**Protein abundance in Chlamydomonas reinhardtii cells grown photoautotrophically under normal light (rows 1–142 of 2849)**

Cells of the green alga Chlamydomonas reinhardtii were grown without acetate, so they relied on photosynthesis, under moderate light on a 16 h light/8 h dark cycle. They were harvested 3 h into the light period. Data from three laboratory strains were combined: the wild types CC-124 and CC-125, and CC-4375, which expresses a YFP-tagged intraflagellar transport protein, IFT46.

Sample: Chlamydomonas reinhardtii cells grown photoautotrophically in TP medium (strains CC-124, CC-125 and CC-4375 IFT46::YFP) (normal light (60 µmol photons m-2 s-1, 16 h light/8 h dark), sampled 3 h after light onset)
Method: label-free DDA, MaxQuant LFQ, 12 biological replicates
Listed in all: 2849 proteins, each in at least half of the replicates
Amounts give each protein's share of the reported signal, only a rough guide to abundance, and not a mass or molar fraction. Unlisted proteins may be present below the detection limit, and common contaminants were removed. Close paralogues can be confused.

Light-harvesting Chlorophyll a/b binding protein of LHCII___(1 of 3) K08913 - light-harvesting complex II chlorophyll a/b binding protein 2 (LHCB2) (LHCBM1): 33000 ppm; Mitochondrial carbonic anhydrase___(1 of 3) PTHR11002//PTHR11002:SF17 - CARBONIC ANHYDRASE // SUBFAMILY NOT NAMED (CAH5): 24000 ppm; Ribulose bisphosphate carboxylase large chain (rbcL): 21000 ppm; Light-harvesting Chlorophyll a/b binding protein of LHCII___(1 of 6) K08912 - light-harvesting complex II chlorophyll a/b binding protein 1 (LHCB1) (LHCBM8): 21000 ppm; Light-harvesting Chlorophyll a/b binding protein of LHCII___(1 of 3) K08913 - light-harvesting complex II chlorophyll a/b binding protein 2 (LHCB2) (LHCBM7): 19000 ppm; Plastocyanin, chloroplastic (PETE): 18000 ppm; Ribulose bisphosphate carboxylase small subunit, chloroplastic 2 (RBCS2/RBCS1): 16000 ppm; Photosystem II CP43 reaction center protein (psbC): 13000 ppm; Light-harvesting complex II chlorophyll a/b binding protein M3___(1 of 6) K08912 - light-harvesting complex II chlorophyll a/b binding protein 1 (LHCB1) (LHCBM3): 13000 ppm; Photosystem II reaction center protein H (psbH): 12000 ppm; Chlorophyll a-b binding protein CP29 (Lhcb4): 12000 ppm; Carbonic anhydrase 1 (CAH1): 12000 ppm; LHCA1: 12000 ppm; Oxygen-evolving enhancer protein 2, chloroplastic (PSBP): 10000 ppm; Photosystem II D2 protein (psbD): 9600 ppm; Photosystem II Oxygen Evolution Enhancer protein 1___(1 of 1) K02716 - photosystem II oxygen-evolving enhancer protein 1 (psbO) (PSBO): 9600 ppm; LHCB5: 9100 ppm; Photosystem II protein PSBR, chloroplastic (PSBR): 8600 ppm; Glyceraldehyde-3-phosphate dehydrogenase A, chloroplastic (GAPA): 8600 ppm; Photosystem I reaction center subunit III, chloroplastic (PSAF): 8500 ppm; Photosystem I P700 chlorophyll a apoprotein A2 (psaB): 8300 ppm; Photosystem II CP47 reaction center protein (psbB): 8000 ppm.
Oxygen-evolving enhancer protein 3, chloroplastic (PSBQ): 7900 ppm; Light-harvesting protein of photosystem I___(1 of 3) K08911 - light-harvesting complex I chlorophyll a/b binding protein 5 (LHCA5) (LHCA8): 7200 ppm; Putative eukaryotic translation initiation factor 1 alpha___(1 of 1) KOG0459 - Polypeptide release factor 3 (EEF1A3): 7100 ppm; Cytochrome b559 subunit alpha (psbE): 6700 ppm; Photosystem I reaction center subunit V, chloroplastic (PSAG): 6700 ppm; ATP synthase subunit alpha, chloroplastic (atpA): 6500 ppm; Photosystem II protein D1 (psbA): 6500 ppm; Light-harvesting protein of photosystem I___(1 of 3) K08911 - light-harvesting complex I chlorophyll a/b binding protein 5 (LHCA5) (LHCA7): 6300 ppm; Fructose-bisphosphate aldolase 1, chloroplastic (ALDCHL): 6100 ppm; Photosystem I P700 chlorophyll a apoprotein A1 (psaA): 6100 ppm; Light-harvesting protein of photosystem I___(1 of 2) K08910 - light-harvesting complex I chlorophyll a/b binding protein 4 (LHCA4) (LHCA6): 6000 ppm; Photosystem I reaction center subunit II, chloroplastic (psaD): 5600 ppm; Histone H2B___(1 of 27) K11252 - histone H2B (H2B) (HTB30): 5300 ppm; ATP synthase subunit beta, chloroplastic (atpB): 5100 ppm; Photosystem I reaction center subunit psaK, chloroplastic (PSAK): 5000 ppm, seen in 11 of 12; Light-harvesting Chlorophyll a/b binding protein of LHCII___(1 of 6) K08912 - light-harvesting complex II chlorophyll a/b binding protein 1 (LHCB1) (LHCBM5): 5000 ppm; Light-harvesting protein 5 of photosystem I___(1 of 2) K08910 - light-harvesting complex I chlorophyll a/b binding protein 4 (LHCA4) (LHCA5): 5000 ppm; Low-CO2-inducible protein B (LCIB): 4800 ppm; Cytochrome b6 (petB): 4800 ppm; Low-CO2-inducible protein 5 (LCI5): 4500 ppm; Photosystem I reaction center subunit L___(1 of 1) K02699 - photosystem I subunit XI (psaL) (PSAL): 4500 ppm; Phosphoglycerate kinase, chloroplast precursor___(1 of 1) 2.7.2.3 - Phosphoglycerate kinase (PGK1): 4300 ppm.
Photosystem I reaction center subunit N___(1 of 1) K02701 - photosystem I subunit PsaN (psaN) (PSAN): 4300 ppm; Cytochrome f (petA): 4300 ppm; Carbonic anhydrase 2 (CAH2): 4200 ppm, seen in 11 of 12; Photosystem I reaction center subunit VI, chloroplastic (PSAH): 4200 ppm; Histone H2A variant___(1 of 1) KOG1757 - Histone 2A (HAV2): 3500 ppm; 2-cys Peroxiredoxin___(1 of 1) PTHR10681//PTHR10681:SF108 - THIOREDOXIN PEROXIDASE // 2-CYS PEROXIREDOXIN BAS1, CHLOROPLASTIC (PRX1): 3500 ppm; Tubulin beta-1/beta-2 chain (TUBB1): 3500 ppm; Histone H4 (H4-I): 3500 ppm; Low-CO2 inducible protein C (LCIC): 3400 ppm; Ferredoxin-NADP reductase, chloroplast___(1 of 1) 1.18.1.2 - Ferredoxin--NADP(+) reductase (FNR1): 3200 ppm; Light-harvesting protein of photosystem I___(1 of 24) PTHR21649 - CHLOROPHYLL A/B BINDING PROTEIN (LHCA2): 3100 ppm; Light-harvesting protein of photosystem I___(1 of 3) K08911 - light-harvesting complex I chlorophyll a/b binding protein 5 (LHCA5) (LHCA9): 3100 ppm; Tubulin alpha-1 chain (TUBA1): 3000 ppm; Uncharacterized protein (CHLRE_13g581650v5): 3000 ppm; Plastidic ADP/ATP translocase___(1 of 3) K03301 - ATP:ADP antiporter, AAA family (TC.AAA) (AAA1): 2900 ppm; Mitochondrial F1F0 ATP synthase, alpha subunit___(1 of 1) K02132 - F-type H+-transporting ATPase subunit alpha (ATPeF1A, ATP5A1, ATP1) (ATP1A): 2900 ppm; Acidic ribosomal protein P0, Ribosomal protein L10___(1 of 1) K02941 - large subunit ribosomal protein LP0 (RP-LP0, RPLP0) (RPP0): 2900 ppm; glycine-rich RNA-binding protein___(1 of 90) PF00076 - RNA recognition motif. (a.k.a. RRM, RBD, or RNP domain) (RRM_1) (CGLD37): 2900 ppm; Fe superoxide dismutase___(1 of 1) PTHR11404//PTHR11404:SF8 - SUPEROXIDE DISMUTASE 2 // SUPEROXIDE DISMUTASE (FSD1): 2800 ppm; (1 of 3) K01895 - acetyl-CoA synthetase (ACSS, acs) (CHLRE_01g055408v5): 2700 ppm; light-harvesting protein of photosystem I___(1 of 1) K08908 - light-harvesting complex I chlorophyll a/b binding protein 2 (LHCA2) (LHCA4): 2700 ppm; S-Adenosyl homocysteine hydrolase___(1 of 1) 3.3.1.1 - Adenosylhomocysteinase / SAHase (SAH1): 2700 ppm.
light-harvesting chlorophyll-a/b protein of photosystem I (Type III)___(1 of 1) PTHR21649:SF14 - PSI TYPE III CHLOROPHYLL A/B-BINDING PROTEIN (LHCA3): 2700 ppm; Photosystem I reaction center subunit IV, chloroplastic (PSAE): 2700 ppm; Acidic ribosomal protein P2___(1 of 1) K02943 - large subunit ribosomal protein LP2 (RP-LP2, RPLP2) (RPP2): 2600 ppm; Acyl-carrier protein 2___(1 of 1) PTHR20863:SF28 - ACYL CARRIER PROTEIN 4, CHLOROPLASTIC (ACP2): 2600 ppm; Cytochrome b6-f complex subunit petO, chloroplastic (PETO): 2500 ppm; GP2: 2500 ppm; //unknown protein// (CHLRE_06g263250v5): 2500 ppm; Chlamyopsin 1 (COP1): 2400 ppm; Histone H3 type 2 (ch3-II): 2300 ppm; Transketolase___(1 of 1) 2.2.1.1 - Transketolase / Glycoaldehyde transferase (TRK1): 2200 ppm; Cytosolic 80S ribosomal protein L27___(1 of 1) K02901 - large subunit ribosomal protein L27e (RP-L27e, RPL27) (RPL27): 2200 ppm; S-adenosylmethionine synthase (METM): 2100 ppm; Small ribosomal subunit protein RACK1 (GBLP): 2100 ppm; Phosphoribulokinase, chloroplastic (PRKA): 2100 ppm; Voltage-dependent anion-selective channel protein___(1 of 2) K15040 - voltage-dependent anion channel protein 2 (VDAC2) (VDAC2): 2100 ppm; Ribosomal protein S5/Elongation Factor G/III/V family protein___(1 of 1) K03234 - elongation factor 2 (EEF2) (EFG2): 2100 ppm; Enolase___(1 of 1) 4.2.1.11 - Phosphopyruvate hydratase / Enolase (PGH1): 2100 ppm; NAD-dependent malate dehydrogenase, chloroplastic___(1 of 1) PTHR11540//PTHR11540:SF14 - MALATE AND LACTATE DEHYDROGENASE // MALATE DEHYDROGENASE, CHLOROPLASTIC (MDN1): 2100 ppm; Sedoheptulose-1,7-bisphosphatase___(1 of 2) 3.1.3.37 - Sedoheptulose-bisphosphatase / Sedoheptulose-1,7-bisphosphatase (SEBP1): 2100 ppm; Elongation factor Tu, chloroplastic (tufA): 2000 ppm; Chlorophyll a-b binding protein, chloroplastic (CHLRE_06g285250v5): 2000 ppm; METE: 2000 ppm.
Cytosolic 80S ribosomal protein L27a___(1 of 1) K02900 - large subunit ribosomal protein L27Ae (RP-L27Ae, RPL27A) (RPL27A): 2000 ppm; 26S proteasome regulatory subunit___(1 of 1) K03028 - 26S proteasome regulatory subunit N1 (PSMD2, RPN1) (RPN1): 2000 ppm; Cytochrome b559 subunit beta (psbF): 1900 ppm; 14-3-3-like protein (FTT1): 1900 ppm; Cytosolic 80S ribosomal protein L14___(1 of 1) K02875 - large subunit ribosomal protein L14e (RP-L14e, RPL14) (RPL14): 1900 ppm; Photosystem I iron-sulfur center (psaC): 1900 ppm; 2-cys Peroxiredoxin___(1 of 3) K03386 - peroxiredoxin (alkyl hydroperoxide reductase subunit C) (PRX2): 1900 ppm; Ribosomal protein L4___(1 of 1) K02930 - large subunit ribosomal protein L4e (RP-L4e, RPL4) (RPL4): 1800 ppm; Aconitate hydratase___(1 of 1) 4.2.1.3 - Aconitate hydratase / Citrate(isocitrate) hydro-lyase (ACH1): 1800 ppm; ATP synthase subunit b, chloroplastic (atpF): 1700 ppm; Flagellar Associated Protein 303___(1 of 3) PTHR13780//PTHR13780:SF49 - AMP-ACTIVATED PROTEIN KINASE, GAMMA REGULATORY SUBUNIT // SUBFAMILY NOT NAMED (FAP303): 1700 ppm; Heat shock protein 70B___(1 of 1) PTHR19375//PTHR19375:SF147 - HEAT SHOCK PROTEIN 70KDA // SUBFAMILY NOT NAMED (HSP70B): 1700 ppm; ADP,ATP carrier protein (ABT): 1600 ppm; (1 of 1) K02957 - small subunit ribosomal protein S15Ae (RP-S15Ae, RPS15A) (CHLRE_05g234637v5): 1600 ppm; Cytosolic 80S ribosomal protein S24___(1 of 1) K02974 - small subunit ribosomal protein S24e (RP-S24e, RPS24) (RPS24): 1600 ppm; Cytosolic 80S ribosomal protein S18___(1 of 1) K02964 - small subunit ribosomal protein S18e (RP-S18e, RPS18) (RPS18): 1600 ppm; 14-3-3 protein___(1 of 2) K06630 - 14-3-3 protein epsilon (YWHAE) (FTT2): 1600 ppm; Small ribosomal subunit protein eS1 (CHLREDRAFT_168484): 1600 ppm; Cytosolic 80S ribosomal protein S4___(1 of 1) K02987 - small subunit ribosomal protein S4e (RP-S4e, RPS4) (RPS4): 1600 ppm; Small ribosomal subunit protein uS11 (RPS14): 1600 ppm; Cytosolic 80S ribosomal protein S13___(1 of 1) K02953 - small subunit ribosomal protein S13e (RP-S13e, RPS13) (RPS13): 1600 ppm; Flagellar Associated Protein 310 (FAP310): 1600 ppm.
Flagellar Associated Protein 103___(1 of 4) K00940 - nucleoside-diphosphate kinase (ndk, NME) (FAP103): 1500 ppm; Cytosolic 80S ribosomal protein L30___(1 of 1) K02908 - large subunit ribosomal protein L30e (RP-L30e, RPL30) (RPL30): 1500 ppm; ATP synthase delta chain, chloroplastic (ATPD): 1500 ppm; conserved expressed protein involved in PSII biogenesis___(1 of 1) K08902 - photosystem II Psb27 protein (psb27) (PSB27): 1500 ppm; Cytosolic 80S ribosomal protein L7___(1 of 1) K02937 - large subunit ribosomal protein L7e (RP-L7e, RPL7) (RPL7): 1500 ppm; Heat shock protein 70A___(1 of 1) K03283 - heat shock 70kDa protein 1/8 (HSPA1_8) (HSP70A): 1500 ppm; Cytosolic 80S ribosomal protein S9___(1 of 1) K02997 - small subunit ribosomal protein S9e (RP-S9e, RPS9) (RPS9): 1400 ppm; CCP1: 1400 ppm; Cytosolic 80S ribosomal protein L10a___(1 of 1) K02865 - large subunit ribosomal protein L10Ae (RP-L10Ae, RPL10A) (RPL10A): 1400 ppm; rubisco activase___(1 of 2) KOG0651 - 26S proteasome regulatory complex, ATPase RPT4 (RCA1): 1400 ppm; Mitochondrial substrate carrier protein___(1 of 1) K15104 - solute carrier family 25 (mitochondrial oxoglutarate transporter), member 11 (SLC25A11, OGC) (MCP14): 1400 ppm; Cytosolic 80S ribosomal protein S6___(1 of 1) K02991 - small subunit ribosomal protein S6e (RP-S6e, RPS6) (RPS6): 1400 ppm; ATP synthase subunit b', chloroplastic (ATPF2): 1400 ppm; Flagellar Associated Protein 102___(1 of 20) PF02469 (FAP102): 1400 ppm; ATP synthase subunit beta, mitochondrial (ATP2): 1400 ppm; Cytosolic 80S ribosomal protein L12___(1 of 1) K02873 - large subunit ribosomal protein L13e (RP-L13e, RPL13) (RPL13): 1400 ppm; Cytosolic 80S ribosomal protein L9___(1 of 1) K02940 - large subunit ribosomal protein L9e (RP-L9e, RPL9) (RPL9): 1400 ppm; Cytosolic 80S ribosomal protein L12___(1 of 1) K02870 - large subunit ribosomal protein L12e (RP-L12e, RPL12) (RPL12): 1400 ppm; Cytosolic 80S ribosomal protein L13a___(1 of 1) K02872 - large subunit ribosomal protein L13Ae (RP-L13Ae, RPL13A) (RPL13A): 1300 ppm; Cytochrome b6-f complex iron-sulfur subunit, chloroplastic (petC): 1300 ppm; Cytosolic 80S ribosomal protein L4___(1 of 1) PTHR10792:SF1 - 60S RIBOSOMAL PROTEIN L24 (RPL24): 1300 ppm; Glutamine synthetase___(1 of 2) PTHR20852:SF57 - GLUTAMINE SYNTHETASE 2 CYTOPLASMIC (GLN2): 1300 ppm.
Bi-ubiquitin___(1 of 1) K12158 - ubiquitin-like protein Nedd8 (NEDD8) (UBQ2): 1300 ppm; Chloroplast ribosomal protein L15___(1 of 1) PTHR12934//PTHR12934:SF11 - 50S RIBOSOMAL PROTEIN L15 // 50S RIBOSOMAL PROTEIN L15, CHLOROPLASTIC (PRPL15): 1300 ppm; Enoyl-[acyl-carrier-protein] reductase___(1 of 1) 1.3.1.9 - Enoyl-[acyl-carrier-protein] reductase (NADH) / NADH-specific enoyl-ACP reductase (ENR1): 1300 ppm; Cytosolic 80S ribosomal protein L10___(1 of 1) K02866 - large subunit ribosomal protein L10e (RP-L10e, RPL10) (RPL10): 1300 ppm; ATP synthase gamma chain, chloroplastic (ATPC): 1300 ppm; (1 of 1) K02969 - small subunit ribosomal protein S20e (RP-S20e, RPS20) (CHLRE_16g660150v5): 1300 ppm; Stress-related chlorophyll a/b binding protein 3___(1 of 3) K08907 - light-harvesting complex I chlorophyll a/b binding protein 1 (LHCA1) (LHCSR3.2): 1300 ppm; Cytochrome c (CYC1): 1200 ppm; Cytosolic 80S ribosomal protein S8___(1 of 1) K02995 - small subunit ribosomal protein S8e (RP-S8e, RPS8) (RPS8): 1200 ppm; TPM domain-containing protein (TEF8): 1200 ppm.

The most abundant proteins are from the photosynthetic machinery: LHCII antenna proteins (LHCBM1, LHCBM8, LHCBM7), photosystem II and I subunits, plastocyanin, and both Rubisco subunits. Components of the CO2-concentrating mechanism also rank high, including the mitochondrial carbonic anhydrase CAH5, the periplasmic carbonic anhydrase CAH1, LCIB and LCI5. This pattern fits cells that fix CO2 at air levels. Values are each protein's share of the total measured signal, not absolute amounts.